## aceE – Pyruvate dehydrogenase E1 component, Pseudomonas putida

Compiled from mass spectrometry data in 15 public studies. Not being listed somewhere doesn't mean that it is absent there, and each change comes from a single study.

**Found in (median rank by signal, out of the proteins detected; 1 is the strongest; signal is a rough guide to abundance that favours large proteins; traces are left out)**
cultured cells [rank 16 of 2000 (14 studies, middle half 10 to 45)]

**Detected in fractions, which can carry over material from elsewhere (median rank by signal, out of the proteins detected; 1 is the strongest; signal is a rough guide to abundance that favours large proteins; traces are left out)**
cultured cells, membranes [rank 15 of 2400 (1 study)]

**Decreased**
2-aminoethylphosphonate as sole phosphorus source vs low phosphate [membrane-enriched fraction of cultured Pseudomonas putida BIRD-1 ΔaepXVW mutant cells]: 1.6x (n=3)
acetate vs glucose as carbon source [Pseudomonas putida KT2440 wild-type strain cultures]: 2.1x (n=3)
glucose with acetate vs glucose alone [Pseudomonas putida KT2440 wild-type strain cultures]: 1.8x (n=3)
acetate vs glucose as sole carbon source [rhamnolipid-producing Pseudomonas putida JAG1 (KT2440 derivative) cells grown in M9 mineral medium]: 2.8x (n=5)